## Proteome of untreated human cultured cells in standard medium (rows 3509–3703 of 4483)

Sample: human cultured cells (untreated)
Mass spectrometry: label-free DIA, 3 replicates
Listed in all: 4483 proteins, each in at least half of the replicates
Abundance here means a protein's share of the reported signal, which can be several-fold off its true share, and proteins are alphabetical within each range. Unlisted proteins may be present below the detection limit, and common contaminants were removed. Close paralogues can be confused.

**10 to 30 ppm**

| Gene name | Protein id | Protein name |
| --- | --- | --- |
| A0A1W2PRB8 | A0A1W2PRB8 | Cofactor required for Sp1 transcriptional activation subunit 6 |
| ABCC1 | P33527 | Multidrug resistance-associated protein 1 |
| ACSF2 | Q96CM8 | Medium-chain acyl-CoA ligase ACSF2, mitochondrial |
| AGAP3 | Q96P47 | Arf-GAP with GTPase, ANK repeat and PH domain-containing protein 3 |
| ALKBH4 | Q9NXW9 | Alpha-ketoglutarate-dependent dioxygenase alkB homolog 4 |
| ANAPC2 | Q9UJX6 | Anaphase-promoting complex subunit 2 |
| ARFGAP1 | Q8N6T3 | ADP-ribosylation factor GTPase-activating protein 1 |
| ARFGAP3 | Q9NP61 | ADP-ribosylation factor GTPase-activating protein 3 |
| ARG2 | P78540 | Arginase-2, mitochondrial |
| ARPP19 | P56211 | cAMP-regulated phosphoprotein 19 |
| ASCC1 | A0A5F9ZH79 | Activating signal cointegrator 1 complex subunit 1 |
| ASDURF | L0R819 | ASNSD1 upstream open reading frame protein |
| ATP11C | Q8NB49 | Phospholipid-transporting ATPase IG |
| ATRX | P46100 | Transcriptional regulator ATRX |
| BPTF | Q12830 | Nucleosome-remodeling factor subunit BPTF |
| BSDC1 | Q9NW68 | BSD domain-containing protein 1 |
| C1orf52 | Q8N6N3 | UPF0690 protein C1orf52 |
| C8orf82 | Q6P1X6 | UPF0598 protein C8orf82 |
| CAMLG | P49069 | Guided entry of tail-anchored proteins factor CAMLG |
| CCDC25 | Q86WR0 | Coiled-coil domain-containing protein 25 |
| CCDC86 | Q9H6F5 | Coiled-coil domain-containing protein 86 |
| CDK5RAP1 | Q96SZ6 | Mitochondrial tRNA methylthiotransferase CDK5RAP1 |
| CHCHD6 | Q9BRQ6 | MICOS complex subunit MIC25 |
| CHD1L | Q86WJ1 | Chromodomain-helicase-DNA-binding protein 1-like |
| CHDH | Q8NE62 | Choline dehydrogenase, mitochondrial |
| CHMP6 | Q96FZ7 | Charged multivesicular body protein 6 |
| CHURC1 | Q8WUH1 | Protein Churchill |
| CKS1B | P61024 | Cyclin-dependent kinases regulatory subunit 1 |
| CNPY3 | Q9BT09 | Protein canopy homolog 3 |
| COMMD9 | Q9P000 | COMM domain-containing protein 9 |
| CTSA | P10619 | Lysosomal protective protein |
| CXorf38 | Q8TB03 | Uncharacterized protein CXorf38 |
| CXXC1 | Q9P0U4 | CXXC-type zinc finger protein 1 |
| DACH1 | Q9UI36 | Dachshund homolog 1 |
| DCAF8 | Q5TAQ9 | DDB1- and CUL4-associated factor 8 |
| DCTN6 | O00399 | Dynactin subunit 6 |
| DDA1 | Q9BW61 | DET1- and DDB1-associated protein 1 |
| DDHD2 | O94830 | Triacylglycerol hydrolase DDHD2 |
| DDX55 | Q8NHQ9 | ATP-dependent RNA helicase DDX55 |
| DERA | Q9Y315 | Deoxyribose-phosphate aldolase |
| DFFB | O76075 | DNA fragmentation factor subunit beta |
| DNAAF10 | Q96MX6 | Dynein axonemal assembly factor 10 |
| DNAJB12 | Q9NXW2 | DnaJ homolog subfamily B member 12 |
| DNAJC1 | Q96KC8 | DnaJ homolog subfamily C member 1 |
| DNAJC12 | Q9UKB3 | DnaJ homolog subfamily C member 12 |
| DPYSL4 | O14531 | Dihydropyrimidinase-related protein 4 |
| EIF4E2 | O60573 | Eukaryotic translation initiation factor 4E type 2 |
| ELMO2 | Q96JJ3 | Engulfment and cell motility protein 2 |
| ELOA | Q14241 | Elongin-A |
| ELOVL5 | A0A0A0MTI6 | Elongation of very long chain fatty acids protein |
| ELP4 | A0A1W2PNY5 | Elongator complex protein 4 |
| ENPP1 | P22413 | Ectonucleotide pyrophosphatase/phosphodiesterase family member 1 |
| EXOC6 | Q8TAG9 | Exocyst complex component 6 |
| FAM76A | Q8TAV0 | Protein FAM76A |
| FLVCR1 | Q9Y5Y0 | Choline/ethanolamine transporter FLVCR1 |
| FTH1 | P02794 | Ferritin heavy chain |
| FXN | Q16595 | Frataxin, mitochondrial |
| GAMT | Q14353 | Guanidinoacetate N-methyltransferase |
| GBE1 | Q04446 | 1,4-alpha-glucan-branching enzyme |
| GDAP1 | Q8TB36 | Ganglioside-induced differentiation-associated protein 1 |
| GGPS1 | O95749 | Geranylgeranyl pyrophosphate synthase |
| GID8 | Q9NWU2 | Glucose-induced degradation protein 8 homolog |
| GOLPH3 | Q9H4A6 | Golgi phosphoprotein 3 |
| GOSR2 | O14653 | Golgi SNAP receptor complex member 2 |
| GPATCH11 | Q8N954 | G patch domain-containing protein 11 |
| GPATCH8 | Q9UKJ3 | G patch domain-containing protein 8 |
| GRB10 | Q13322 | Growth factor receptor-bound protein 10 |
| GRPEL2 | Q8TAA5 | GrpE protein homolog 2, mitochondrial |
| GTF2H2/GTF2H2C | Q13888 | General transcription factor IIH subunit 2 |
| GTPBP10 | A4D1E9 | GTP-binding protein 10 |
| HNRNPLL | Q8WVV9 | Heterogeneous nuclear ribonucleoprotein L-like |
| ISY1 | Q9ULR0 | Pre-mRNA-splicing factor ISY1 homolog |
| ITSN1 | Q15811 | Intersectin-1 |
| KCTD15 | Q96SI1 | BTB/POZ domain-containing protein KCTD15 |
| KMT2D | O14686 | Histone-lysine N-methyltransferase 2D |
| KRI1 | Q8N9T8 | Protein KRI1 homolog |
| LEO1 | Q8WVC0 | RNA polymerase-associated protein LEO1 |
| LGALSL | Q3ZCW2 | Galectin-related protein |
| LNPEP | Q9UIQ6 | Leucyl-cystinyl aminopeptidase |
| LRRC8A | Q8IWT6 | Volume-regulated anion channel subunit LRRC8A |
| LSM14B | Q9BX40 | Protein LSM14 homolog B |
| MAP2K3 | P46734 | Dual specificity mitogen-activated protein kinase kinase 3 |
| MAP4K5 | Q9Y4K4 | Mitogen-activated protein kinase kinase kinase kinase 5 |
| MAP7D3 | Q8IWC1 | MAP7 domain-containing protein 3 |
| MAPK9 | P45984 | Mitogen-activated protein kinase 9 |
| MED14 | O60244 | Mediator of RNA polymerase II transcription subunit 14 |
| MED18 | Q9BUE0 | Mediator of RNA polymerase II transcription subunit 18 |
| MED8 | Q96G25 | Mediator of RNA polymerase II transcription subunit 8 |
| METAP1 | P53582 | Methionine aminopeptidase 1 |
| METTL14 | Q9HCE5 | N(6)-adenosine-methyltransferase non-catalytic subunit METTL14 |
| MFF | A0A9L9PYL0 | Mitochondrial fission factor |
| MICU1 | Q9BPX6 | Calcium uptake protein 1, mitochondrial |
| MIS18A | Q9NYP9 | Protein Mis18-alpha |
| MORC3 | Q14149 | MORC family CW-type zinc finger protein 3 |
| MOSPD2 | Q8NHP6 | Motile sperm domain-containing protein 2 |
| MRGBP | Q9NV56 | MRG/MORF4L-binding protein |
| MTARC1 | Q5VT66 | Mitochondrial amidoxime-reducing component 1 |
| MVB12A | Q96EY5 | Multivesicular body subunit 12A |
| NDC80 | O14777 | Kinetochore protein NDC80 homolog |
| NDRG2 | Q9UN36 | Protein NDRG2 |
| NEK7 | Q8TDX7 | Serine/threonine-protein kinase Nek7 |
| NIFK | Q9BYG3 | MKI67 FHA domain-interacting nucleolar phosphoprotein |
| NME6 | O75414 | Nucleoside diphosphate kinase 6 |
| NOC2L | Q9Y3T9 | Nucleolar complex protein 2 homolog |
| NOP53 | Q9NZM5 | Ribosome biogenesis protein NOP53 |
| NOP58 | Q9Y2X3 | Nucleolar protein 58 |
| NOPCHAP1 | Q8N5I9 | NOP protein chaperone 1 |
| NOTCH2 | Q04721 | Neurogenic locus notch homolog protein 2 |
| NRBF2 | Q96F24 | Nuclear receptor-binding factor 2 |
| NSMCE4A | Q9NXX6 | Non-structural maintenance of chromosomes element 4 homolog A |
| NUP37 | Q8NFH4 | Nucleoporin Nup37 |
| PARG | Q86W56 | Poly(ADP-ribose) glycohydrolase |
| PCID2 | Q5JVF3 | PCI domain-containing protein 2 |
| PCYOX1L | Q8NBM8 | Prenylcysteine oxidase 1-like |
| PDIA5 | Q14554 | Protein disulfide-isomerase A5 |
| PEA15 | Q15121 | Astrocytic phosphoprotein PEA-15 |
| PHF23 | Q9BUL5 | PHD finger protein 23 |
| PHF8 | Q9UPP1 | Histone lysine demethylase PHF8 |
| PI4KA | P42356 | Phosphatidylinositol 4-kinase alpha |
| POLR1B | Q9H9Y6 | DNA-directed RNA polymerase I subunit RPA2 |
| POLR2I | P36954 | DNA-directed RNA polymerase II subunit RPB9 |
| PRC1 | O43663 | Protein regulator of cytokinesis 1 |
| PRP4K | Q13523 | Serine/threonine-protein kinase PRP4 homolog |
| PXMP2 | Q9NR77 | Peroxisomal membrane protein 2 |
| QSOX2 | Q6ZRP7 | Sulfhydryl oxidase 2 |
| RABEPK | Q7Z6M1 | Rab9 effector protein with kelch motifs |
| RAD18 | Q9NS91 | E3 ubiquitin-protein ligase RAD18 |
| RALGAPB | Q86X10 | Ral GTPase-activating protein subunit beta |
| RANBP10 | Q6VN20 | Ran-binding protein 10 |
| RANGRF | Q9HD47 | Ran guanine nucleotide release factor |
| RAVER2 | Q9HCJ3 | Ribonucleoprotein PTB-binding 2 |
| RBFOX1 | A0A087X2B1 | RNA binding protein fox-1 homolog 1 |
| RP2 | O75695 | Protein XRP2 |
| RPS6KA5 | O75582 | Ribosomal protein S6 kinase alpha-5 |
| RPTOR | Q8N122 | Regulatory-associated protein of mTOR |
| SDE2 | Q6IQ49 | Splicing regulator SDE2 |
| SELENOF | O60613 | Selenoprotein F |
| SESN2 | P58004 | Sestrin-2 |
| SETD1A | O15047 | Histone-lysine N-methyltransferase SETD1A |
| SIRT5 | Q9NXA8 | NAD-dependent protein deacylase sirtuin-5, mitochondrial |
| SLC1A3 | P43003 | Excitatory amino acid transporter 1 |
| SLC25A15 | Q9Y619 | Mitochondrial ornithine transporter 1 |
| SLC25A17 | O43808 | Peroxisomal membrane protein PMP34 |
| SLC37A4 | O43826 | Glucose-6-phosphate exchanger SLC37A4 |
| SMPD4 | A0A7P0T9J6 | Sphingomyelin phosphodiesterase 4 |
| SMYD3 | Q9H7B4 | Histone-lysine N-methyltransferase SMYD3 |
| SNF8 | Q96H20 | Vacuolar-sorting protein SNF8 |
| SNX15 | Q9NRS6 | Sorting nexin-15 |
| SPDL1 | Q96EA4 | Protein Spindly |
| STARD7 | Q9NQZ5 | StAR-related lipid transfer protein 7, mitochondrial |
| STK4 | Q13043 | Serine/threonine-protein kinase 4 |
| STX8 | Q9UNK0 | Syntaxin-8 |
| SUN2 | Q9UH99 | SUN domain-containing protein 2 |
| SYVN1 | Q86TM6 | E3 ubiquitin-protein ligase synoviolin |
| TBC1D10B | Q4KMP7 | TBC1 domain family member 10B |
| TDRKH | Q9Y2W6 | Tudor and KH domain-containing protein |
| TIMM10B | Q9Y5J6 | Mitochondrial import inner membrane translocase subunit Tim10 B |
| TJP2 | Q9UDY2 | Tight junction protein 2 |
| TMEM165 | Q9HC07 | Putative divalent cation/proton antiporter TMEM165 |
| TRAF2 | Q12933 | TNF receptor-associated factor 2 |
| TRAPPC13 | A5PLN9 | Trafficking protein particle complex subunit 13 |
| TRAPPC4 | Q9Y296 | Trafficking protein particle complex subunit 4 |
| TRMT11 | Q7Z4G4 | tRNA (guanine(10)-N(2))-methyltransferase TRMT11 |
| TRMT1L | Q7Z2T5 | tRNA (guanine(27)-N(2))-dimethyltransferase |
| TRMU | O75648 | Mitochondrial tRNA-specific 2-thiouridylase 1 |
| TSC2 | P49815 | Tuberin |
| TSC22D2 | O75157 | TSC22 domain family protein 2 |
| TSPYL1 | Q9H0U9 | Testis-specific Y-encoded-like protein 1 |
| TTC19 | Q6DKK2 | Tetratricopeptide repeat protein 19, mitochondrial |
| TTI1 | O43156 | TELO2-interacting protein 1 homolog |
| TTPAL | Q9BTX7 | Alpha-tocopherol transfer protein-like |
| TXN2 | Q99757 | Thioredoxin, mitochondrial |
| TXNL4A | P83876 | Thioredoxin-like protein 4A |
| UBE2H | P62256 | Ubiquitin-conjugating enzyme E2 H |
| UBE3C | Q15386 | Ubiquitin-protein ligase E3C |
| UBIAD1 | Q9Y5Z9 | UbiA prenyltransferase domain-containing protein 1 |
| UGT8 | Q16880 | 2-hydroxyacylsphingosine 1-beta-galactosyltransferase |
| USP16 | Q9Y5T5 | Ubiquitin carboxyl-terminal hydrolase 16 |
| USP28 | Q96RU2 | Ubiquitin carboxyl-terminal hydrolase 28 |
| VAV2 | P52735 | Guanine nucleotide exchange factor VAV2 |
| VPS37B | Q9H9H4 | Vacuolar protein sorting-associated protein 37B |
| WASHC4 | Q2M389 | WASH complex subunit 4 |
| WDR55 | Q9H6Y2 | WD repeat-containing protein 55 |
| WDR73 | Q6P4I2 | Integrator complex assembly factor WDR73 |
| WDR91 | A4D1P6 | WD repeat-containing protein 91 |
| WLS | Q5T9L3 | Protein wntless homolog |
| XRN1 | Q8IZH2 | 5'-3' exoribonuclease 1 |
| ZBTB10 | Q96DT7 | Zinc finger and BTB domain-containing protein 10 |
| ZC3H7A | Q8IWR0 | Zinc finger CCCH domain-containing protein 7A |
| ZFP91 | Q96JP5 | E3 ubiquitin-protein ligase ZFP91 |
| ZNF318 | Q5VUA4 | Zinc finger protein 318 |
| ZNF326 | Q5BKZ1 | DBIRD complex subunit ZNF326 |
| ZNF330 | Q9Y3S2 | Zinc finger protein 330 |
| ZNF503 | Q96F45 | Zinc finger protein 503 |
| ZNF579 | Q8NAF0 | Zinc finger protein 579 |